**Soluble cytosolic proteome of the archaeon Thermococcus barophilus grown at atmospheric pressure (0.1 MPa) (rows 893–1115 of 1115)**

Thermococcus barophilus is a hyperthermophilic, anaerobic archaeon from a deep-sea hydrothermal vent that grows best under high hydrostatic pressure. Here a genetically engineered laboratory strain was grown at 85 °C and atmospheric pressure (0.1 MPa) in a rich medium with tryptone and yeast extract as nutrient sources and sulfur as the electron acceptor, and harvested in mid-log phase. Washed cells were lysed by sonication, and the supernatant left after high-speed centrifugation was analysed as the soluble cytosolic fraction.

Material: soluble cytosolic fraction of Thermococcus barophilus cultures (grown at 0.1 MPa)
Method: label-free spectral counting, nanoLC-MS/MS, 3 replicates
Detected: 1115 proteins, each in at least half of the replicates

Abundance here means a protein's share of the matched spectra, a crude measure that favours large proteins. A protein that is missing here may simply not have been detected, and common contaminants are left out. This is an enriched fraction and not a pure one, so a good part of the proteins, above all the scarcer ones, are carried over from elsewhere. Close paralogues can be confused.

| Rank | Symbol | Description | Amount (%) | Found in |
| --- | --- | --- | --- | --- |
| 893 | TERMP_00968 | Diacetylchitobiose deacetylase | 0.021 | 2/3 |
| 894 | TERMP_01874 | ORC1-type DNA replication protein | 0.021 | 2/3 |
| 895 | TERMP_02092 | Type I phosphodiesterase/nucleotide pyrophosphatase | 0.021 | 2/3 |
| 896 | TERMP_00853 | NADH-ubiquinone oxidoreductase chain I | 0.021 | 2/3 |
| 897 | TERMP_02200 | ABC transporter protein | 0.021 | 2/3 |
| 898 | TERMP_00757 | Uncharacterized protein | 0.021 | 2/3 |
| 899 | eif1a | Translation initiation factor 1A | 0.021 | 2/3 |
| 900 | TERMP_01486 | Membrane bound hydrogenase MbhM-like subunit | 0.021 | 2/3 |
| 901 | TERMP_02139 | Glyco_hydro_57 domain-containing protein | 0.021 | 2/3 |
| 902 | TERMP_00715 | tRNA m(1)G methyltransferase | 0.021 | 2/3 |
| 903 | TERMP_02088 | Nucleic acid-binding protein | 0.021 | 3/3 |
| 904 | TERMP_00013 | Putative transcriptional regulator | 0.021 | 3/3 |
| 905 | TERMP_01540 | Uncharacterized protein | 0.021 | 3/3 |
| 906 | TERMP_00691 | Adenylate cyclase | 0.021 | 3/3 |
| 907 | TERMP_02064 | NTP_transf_2 domain-containing protein | 0.021 | 3/3 |
| 908 | TERMP_01150 | Hydrogenase-4 component B | 0.021 | 3/3 |
| 909 | rpl14e | 50S ribosomal protein L14e | 0.021 | 3/3 |
| 910 | TERMP_00934 | Lactamase_B domain-containing protein | 0.021 | 3/3 |
| 911 | TERMP_01568 | 2-dehydropantoate 2-reductase | 0.021 | 3/3 |
| 912 | TERMP_01775 | Phosphate transport regulator | 0.021 | 3/3 |
| 913 | TERMP_01667 | Uncharacterized protein | 0.021 | 3/3 |
| 914 | TERMP_01059 | Methylmalonyl-CoA mutase | 0.021 | 3/3 |
| 915 | TERMP_01739 | Dolichol-phosphate mannosyltransferase | 0.021 | 3/3 |
| 916 | TERMP_00535 | Hydrogenase maturation protease | 0.021 | 3/3 |
| 917 | TERMP_01490 | Membrane bound hydrogenase MbhI-like subunit | 0.021 | 3/3 |
| 918 | TERMP_00848 | Hypothetical regulatory protein | 0.021 | 3/3 |
| 919 | TERMP_01890 | Uncharacterized protein | 0.021 | 3/3 |
| 920 | TERMP_00813 | UPF0128 protein TERMP_00813 | 0.021 | 3/3 |
| 921 | TERMP_02118 | DUF1616 domain-containing protein | 0.021 | 3/3 |
| 922 | TERMP_00372 | Rubrerythrin diiron-binding domain-containing protein | 0.021 | 3/3 |
| 923 | TERMP_02127 | Uncharacterized protein | 0.021 | 2/3 |
| 924 | TERMP_02123 | Dolichol-p-glucose synthetase | 0.021 | 3/3 |
| 925 | TERMP_01977 | DNA-binding protein | 0.021 | 3/3 |
| 926 | TERMP_00278 | MalE-like maltose/maltodextrin ABC transporter | 0.021 | 3/3 |
| 927 | TERMP_01110 | Phosphoesterase | 0.021 | 3/3 |
| 928 | TERMP_01106 | PEGA domain-containing protein | 0.021 | 3/3 |
| 929 | TERMP_01496 | Membrane bound hydrogenase MbhC-like subunit | 0.021 | 3/3 |
| 930 | TERMP_01400 | Steroid 5-alpha reductase C-terminal domain-containing protein | 0.021 | 3/3 |
| 931 | TERMP_00077 | Sld5 domain-containing protein | 0.021 | 2/3 |
| 932 | TERMP_00473 | CRISPR-associated protein | 0.018 | 2/3 |
| 933 | TERMP_00355 | Superoxide reductase | 0.018 | 2/3 |
| 934 | TERMP_01604 | DUF112 domain-containing protein | 0.018 | 2/3 |
| 935 | TERMP_01424 | Nitroreductase | 0.018 | 2/3 |
| 936 | TERMP_01263 | Metal-dependent hydrolase | 0.018 | 2/3 |
| 937 | TERMP_01035 | PepSY domain-containing protein | 0.018 | 2/3 |
| 938 | TERMP_01520 | Biotin synthetase | 0.018 | 2/3 |
| 939 | TERMP_01070 | Threonylcarbamoyl-AMP synthase | 0.018 | 2/3 |
| 940 | TERMP_01492 | Membrane bound hydrogenase MbhG-like subunit | 0.018 | 2/3 |
| 941 | TERMP_01824 | Molybdopterin converting factor, subunit 2 | 0.018 | 2/3 |
| 942 | TERMP_00392 | RNA-binding protein | 0.018 | 2/3 |
| 943 | radB | DNA repair and recombination protein RadB | 0.018 | 2/3 |
| 944 | TERMP_00022 | Putative alcohol dehydrogenase | 0.018 | 2/3 |
| 945 | TERMP_01941 | Phosphoglycolate phosphatase | 0.018 | 2/3 |
| 946 | TERMP_00754 | DUF4392 domain-containing protein | 0.018 | 2/3 |
| 947 | TERMP_00167 | Probable Brix domain-containing ribosomal biogenesis protein | 0.018 | 2/3 |
| 948 | TERMP_01464 | UspA domain-containing protein | 0.018 | 2/3 |
| 949 | TERMP_00396 | Transcriptional regulator | 0.018 | 2/3 |
| 950 | TERMP_01952 | TrmB domain-containing protein | 0.018 | 2/3 |
| 951 | TERMP_01512 | Uncharacterized protein | 0.018 | 2/3 |
| 952 | TERMP_00015 | L-threonine 3-dehydrogenase | 0.018 | 2/3 |
| 953 | TERMP_00804 | Uncharacterized protein | 0.018 | 2/3 |
| 954 | rnj | Ribonuclease J | 0.018 | 2/3 |
| 955 | TERMP_01018 | Acetolactate synthase small subunit | 0.018 | 2/3 |
| 956 | TERMP_01573 | Fumarate hydratase class I aerobic | 0.018 | 2/3 |
| 957 | TERMP_00024 | Mannosyl-3-phosphoglycerate phosphatase | 0.018 | 2/3 |
| 958 | TERMP_01457 | TldE/PmbA-like protein | 0.018 | 2/3 |
| 959 | TERMP_00703 | GTP-binding protein | 0.018 | 2/3 |
| 960 | TERMP_00787 | Uncharacterized protein | 0.018 | 2/3 |
| 961 | rpl24e | 50S ribosomal protein L24e | 0.018 | 2/3 |
| 962 | TERMP_00449 | LacZ expression regulatory protein | 0.018 | 2/3 |
| 963 | TERMP_01958 | Uncharacterized protein | 0.018 | 2/3 |
| 964 | TERMP_01582 | Uncharacterized protein | 0.018 | 2/3 |
| 965 | TERMP_00501 | Non-specific serine/threonine protein kinase | 0.018 | 2/3 |
| 966 | TERMP_00571 | Uncharacterized protein | 0.018 | 2/3 |
| 967 | TERMP_02148 | DUF116 domain-containing protein | 0.018 | 2/3 |
| 968 | TERMP_01947 | CBS domain-containing protein | 0.018 | 2/3 |
| 969 | TERMP_02100 | Glycosyl transferase | 0.018 | 2/3 |
| 970 | purQ | Phosphoribosylformylglycinamidine synthase subunit PurQ | 0.018 | 2/3 |
| 971 | TERMP_01757 | ECF transporter ATPase | 0.018 | 2/3 |
| 972 | TERMP_01322 | Tungsten-containing aldehyde ferredoxin oxidoreductase cofactor modifying protein | 0.017 | 2/3 |
| 973 | TERMP_01287 | CopG family transcriptional regulator | 0.017 | 3/3 |
| 974 | TERMP_01137 | Uncharacterized protein | 0.017 | 3/3 |
| 975 | TERMP_01333 | Aromatic ring hydroxylating enzyme | 0.017 | 3/3 |
| 976 | TERMP_00949 | Non-specific serine/threonine protein kinase | 0.017 | 3/3 |
| 977 | TERMP_01594 | Uncharacterized protein | 0.017 | 3/3 |
| 978 | TERMP_00649 | Uncharacterized protein | 0.017 | 3/3 |
| 979 | nadK | NAD kinase | 0.017 | 3/3 |
| 980 | TERMP_02102 | Nucleic acid-binding protein | 0.017 | 3/3 |
| 981 | rpl37ae | 50S ribosomal protein L37Ae | 0.017 | 3/3 |
| 982 | TERMP_01296 | NitrOD5 domain-containing protein | 0.017 | 3/3 |
| 983 | spt5 | Transcription elongation factor Spt5 | 0.017 | 3/3 |
| 984 | TERMP_01902 | Peptidyl-prolyl cis-trans isomerase | 0.017 | 3/3 |
| 985 | TERMP_01101 | Phosphate-starvation-inducible E-like protein | 0.017 | 3/3 |
| 986 | TERMP_00688 | CARDB domain-containing protein | 0.017 | 3/3 |
| 987 | TERMP_00565 | PRC domain-containing protein | 0.017 | 3/3 |
| 988 | pdaD | Pyruvoyl-dependent arginine decarboxylase | 0.017 | 2/3 |
| 989 | TERMP_01725 | XACb0070 ribbon-helix-helix domain-containing protein | 0.017 | 2/3 |
| 990 | TERMP_00783 | Uncharacterized protein | 0.017 | 2/3 |
| 991 | TERMP_02208 | Uncharacterized protein | 0.017 | 2/3 |
| 992 | TERMP_02207 | Uncharacterized protein | 0.017 | 2/3 |
| 993 | trm1 | tRNA (guanine(26)-N(2))-dimethyltransferase | 0.014 | 2/3 |
| 994 | TERMP_00265 | Transcriptional regulator | 0.014 | 2/3 |
| 995 | TERMP_02114 | DUF4350 domain-containing protein | 0.014 | 2/3 |
| 996 | purP | 5-formaminoimidazole-4-carboxamide-1-(beta)-D-ribofuranosyl 5'-monophosphate synthetase | 0.014 | 2/3 |
| 997 | TERMP_00207 | Mannose-1-phosphate guanylyltransferase | 0.014 | 2/3 |
| 998 | TERMP_00825 | CRISPR-associated protein | 0.014 | 2/3 |
| 999 | TERMP_00352 | NADH oxidase /nitrite reductase | 0.014 | 2/3 |
| 1000 | cobB | NAD-dependent protein deacylase | 0.014 | 2/3 |
| 1001 | rfcL | Replication factor C large subunit | 0.014 | 2/3 |
| 1002 | TERMP_01945 | tRNA(U54)-2-thioribothymidine synthetase | 0.014 | 2/3 |
| 1003 | TERMP_00824 | PINc domain-containing protein | 0.014 | 2/3 |
| 1004 | TERMP_00963 | Peptidase U34 | 0.014 | 2/3 |
| 1005 | TERMP_00995 | Threonine synthase | 0.014 | 2/3 |
| 1006 | TERMP_00723 | Phosphoesterase | 0.014 | 2/3 |
| 1007 | TERMP_00335 | DUF3783 domain-containing protein | 0.014 | 2/3 |
| 1008 | TERMP_00403 | RNA-binding protein | 0.014 | 2/3 |
| 1009 | TERMP_00993 | Alanyl-tRNA synthetase domain protein | 0.014 | 2/3 |
| 1010 | TERMP_00290 | Biotin-protein ligase | 0.014 | 2/3 |
| 1011 | TERMP_01441 | Uncharacterized protein | 0.014 | 2/3 |
| 1012 | TERMP_01203 | Methyltranfer_dom domain-containing protein | 0.014 | 2/3 |
| 1013 | TERMP_01498 | Membrane bound hydrogenase MbhA-like subunit | 0.014 | 2/3 |
| 1014 | TERMP_00085 | Homoserine dehydrogenase | 0.014 | 2/3 |
| 1015 | TERMP_02189 | TsaA-like domain-containing protein | 0.014 | 2/3 |
| 1016 | adk | Adenylate kinase | 0.014 | 2/3 |
| 1017 | TERMP_01515 | Dipeptide transport system permease DppC-like protein | 0.014 | 2/3 |
| 1018 | TERMP_00774 | Thiol peroxidase | 0.014 | 2/3 |
| 1019 | TERMP_00526 | DUF4097 domain-containing protein | 0.014 | 2/3 |
| 1020 | TERMP_02094 | Glycosyl transferase | 0.014 | 2/3 |
| 1021 | TERMP_00448 | HSDR_N_2 domain-containing protein | 0.014 | 2/3 |
| 1022 | TERMP_01319 | C2H2-type domain-containing protein | 0.014 | 2/3 |
| 1023 | TERMP_01125 | TrmA-like RNA methyltransferase | 0.014 | 2/3 |
| 1024 | TERMP_01310 | HTH cro/C1-type domain-containing protein | 0.014 | 2/3 |
| 1025 | TERMP_01878 | DUF473 domain-containing protein | 0.014 | 2/3 |
| 1026 | TERMP_01932 | Glycosyltransferase | 0.014 | 2/3 |
| 1027 | TERMP_01404 | Uncharacterized protein | 0.014 | 2/3 |
| 1028 | TERMP_01959 | Type II methyltransferase | 0.014 | 2/3 |
| 1029 | TERMP_00646 | Carbohydrate kinase | 0.014 | 2/3 |
| 1030 | TERMP_01771 | Putative carbohydrate binding protein | 0.014 | 2/3 |
| 1031 | TERMP_00994 | Lipoprotein | 0.014 | 2/3 |
| 1032 | TERMP_01359 | Nitro_FeMo-Co domain-containing protein | 0.014 | 2/3 |
| 1033 | TERMP_01334 | ATPase | 0.014 | 2/3 |
| 1034 | TERMP_00213 | Methyltransf_25 domain-containing protein | 0.014 | 2/3 |
| 1035 | TERMP_01734 | Uncharacterized protein | 0.014 | 2/3 |
| 1036 | TERMP_02010 | PINc domain-containing protein | 0.014 | 2/3 |
| 1037 | TERMP_01182 | ABC-type multidrug transport system ATPase | 0.014 | 2/3 |
| 1038 | TERMP_01598 | Beta-glucoside-regulated ABC transport system permease component 2 | 0.014 | 2/3 |
| 1039 | TERMP_01190 | Ferric iron ABC transporter permease protein | 0.014 | 3/3 |
| 1040 | TERMP_00996 | DUF4157 domain-containing protein | 0.014 | 3/3 |
| 1041 | TERMP_00621 | Vitamin B12 ABC transporter protein | 0.014 | 3/3 |
| 1042 | TERMP_01702 | V-type ATP synthase subunit G | 0.014 | 3/3 |
| 1043 | TERMP_02129 | PMT_2 domain-containing protein | 0.014 | 3/3 |
| 1044 | TERMP_02026 | Uncharacterized protein | 0.014 | 3/3 |
| 1045 | TERMP_00383 | DUF86 domain-containing protein | 0.014 | 3/3 |
| 1046 | TERMP_02171 | Uncharacterized protein | 0.014 | 3/3 |
| 1047 | TERMP_00989 | OsmC/Ohr family protein | 0.014 | 3/3 |
| 1048 | TERMP_01742 | Thiamin ABC transporter | 0.014 | 3/3 |
| 1049 | TERMP_00082 | Methylmalonyl-CoA decarboxylase, gamma subunit | 0.014 | 3/3 |
| 1050 | TERMP_00001 | NusA protein | 0.014 | 3/3 |
| 1051 | TERMP_01054 | Chromosome partition smc-like protein | 0.014 | 3/3 |
| 1052 | TERMP_00832 | HEAT repeat domain-containing protein | 0.014 | 3/3 |
| 1053 | TERMP_00014 | AsnC_trans_reg domain-containing protein | 0.014 | 3/3 |
| 1054 | TERMP_00857 | NADH-ubiquinone oxidoreductase chain H | 0.014 | 3/3 |
| 1055 | TERMP_00947 | Radical SAM core domain-containing protein | 0.014 | 3/3 |
| 1056 | TERMP_02000 | Digeranylgeranylglyceryl phosphate synthase | 0.014 | 3/3 |
| 1057 | TERMP_00343 | Gins51 C-terminal domain-containing protein | 0.014 | 3/3 |
| 1058 | secE | Protein translocase subunit SecE | 0.014 | 3/3 |
| 1059 | TERMP_01831 | Uncharacterized protein | 0.014 | 3/3 |
| 1060 | polB | DNA polymerase II small subunit | 0.014 | 3/3 |
| 1061 | TERMP_00955 | UDP-N-acetylglucosamine--dolichyl-phosphate N-acetylglucosaminephosphotransferase | 0.014 | 2/3 |
| 1062 | TERMP_01387 | SHOCT domain-containing protein | 0.014 | 2/3 |
| 1063 | rpo10 | DNA-directed RNA polymerase subunit Rpo10 | 0.014 | 2/3 |
| 1064 | TERMP_00778 | Uncharacterized protein | 0.014 | 2/3 |
| 1065 | TERMP_00168 | KEOPS complex Pcc1-like subunit | 0.014 | 2/3 |
| 1066 | TERMP_00739 | Folate biosynthesis PTPS-III-like protein | 0.014 | 2/3 |
| 1067 | TERMP_00413 | Aspartate-semialdehyde dehydrogenase | 0.011 | 2/3 |
| 1068 | TERMP_00814 | DUF371 domain-containing protein | 0.011 | 2/3 |
| 1069 | TERMP_02055 | Predicted ATPase | 0.011 | 2/3 |
| 1070 | TERMP_01983 | DUF432 domain-containing protein | 0.011 | 2/3 |
| 1071 | TERMP_01508 | UPF0201 protein TERMP_01508 | 0.011 | 2/3 |
| 1072 | TERMP_01717 | D-alanine glycine permease | 0.011 | 2/3 |
| 1073 | TERMP_00174 | Uncharacterized protein | 0.011 | 2/3 |
| 1074 | TERMP_00556 | Radical SAM domain protein | 0.011 | 2/3 |
| 1075 | TERMP_01324 | Nucleotidyltransferase | 0.011 | 2/3 |
| 1076 | TERMP_01912 | ASCH domain-containing protein | 0.011 | 2/3 |
| 1077 | TERMP_01222 | ASCH domain-containing protein | 0.011 | 2/3 |
| 1078 | TERMP_00892 | UPF0107 protein TERMP_00892 | 0.011 | 2/3 |
| 1079 | TERMP_00645 | ADP-ribose pyrophosphatase | 0.011 | 2/3 |
| 1080 | TERMP_00301 | Transcriptional regulator | 0.011 | 2/3 |
| 1081 | TERMP_00012 | Putative alpha-mannosidase | 0.011 | 2/3 |
| 1082 | TERMP_00644 | Uncharacterized protein | 0.011 | 2/3 |
| 1083 | rnhB | Ribonuclease HII | 0.011 | 2/3 |
| 1084 | TERMP_02195 | Uncharacterized protein | 0.011 | 2/3 |
| 1085 | TERMP_01179 | CDC48_2 domain-containing protein | 0.011 | 2/3 |
| 1086 | aroE | Shikimate dehydrogenase (NADP(+)) | 0.011 | 2/3 |
| 1087 | TERMP_00838 | Glutaredoxin/thioredoxin-like protein | 0.011 | 2/3 |
| 1088 | TERMP_02052 | PINc domain-containing protein | 0.011 | 2/3 |
| 1089 | TERMP_01951 | tRNA (Uracil54-C5-)-methyltransferase | 0.011 | 2/3 |
| 1090 | TERMP_01898 | Uncharacterized protein | 0.011 | 2/3 |
| 1091 | TERMP_00588 | UPF0145 protein TERMP_00588 | 0.011 | 2/3 |
| 1092 | TERMP_00402 | MinD-like septum site-determining protein | 0.011 | 2/3 |
| 1093 | TERMP_00379 | DNA helicase II | 0.011 | 2/3 |
| 1094 | TERMP_01899 | Secretory protein kinase | 0.011 | 2/3 |
| 1095 | TERMP_01392 | Serine/threonine protein kinase | 0.011 | 2/3 |
| 1096 | ppcA | Phosphoenolpyruvate carboxylase | 0.011 | 2/3 |
| 1097 | TERMP_00710 | DUF357 domain-containing protein | 0.011 | 2/3 |
| 1098 | hisC | Histidinol-phosphate aminotransferase | 0.011 | 2/3 |
| 1099 | TERMP_00681 | Archaeal flavoprotein | 0.011 | 2/3 |
| 1100 | TERMP_01858 | TATA-box binding protein | 0.011 | 2/3 |
| 1101 | pus10 | tRNA pseudouridine synthase Pus10 | 0.011 | 2/3 |
| 1102 | TERMP_01398 | DUF302 domain-containing protein | 0.011 | 2/3 |
| 1103 | TERMP_02115 | DUF4129 domain-containing protein | 0.011 | 2/3 |
| 1104 | TERMP_00229 | 4Fe-4S Mo/W bis-MGD-type domain-containing protein | 0.011 | 2/3 |
| 1105 | pcm | Protein-L-isoaspartate O-methyltransferase | 0.011 | 2/3 |
| 1106 | TERMP_01066 | Putative asparagine synthetase [glutamine-hydrolyzing] | 0.011 | 2/3 |
| 1107 | rps14 | 30S ribosomal protein S14 type Z | 0.011 | 2/3 |
| 1108 | TERMP_00081 | Methylmalonyl-CoA decarboxylase, gamma chain | 0.011 | 2/3 |
| 1109 | hisH | Imidazole glycerol phosphate synthase subunit HisH | 0.011 | 2/3 |
| 1110 | TERMP_02192 | RCK C-terminal domain-containing protein | 0.011 | 2/3 |
| 1111 | TERMP_00705 | Uncharacterized protein | 0.011 | 2/3 |
| 1112 | TERMP_02128 | Uncharacterized protein | 0.011 | 2/3 |
| 1113 | TERMP_00282 | tRNA-(G10-N2) methyltransferase, tRNA-(G10-N2) dimethyltransferase | 0.011 | 2/3 |
| 1114 | TERMP_00382 | Polbeta domain-containing protein | 0.011 | 2/3 |
| 1115 | TERMP_01176 | Uncharacterized protein | 0.011 | 2/3 |